Cavia porcellus SCAF11 – RING-type domain-containing protein

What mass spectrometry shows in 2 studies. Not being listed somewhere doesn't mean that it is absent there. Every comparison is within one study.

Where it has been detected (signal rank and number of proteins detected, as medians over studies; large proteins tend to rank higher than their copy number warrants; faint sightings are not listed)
• retina | #2600 of 6600 (1 study)
• choroid | #4500 of 6700 (1 study)

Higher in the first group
• aortic constriction plus isoproterenol heart failure vs sham control [left ventricle free wall of guinea pig hearts]: 1.6x (n=4)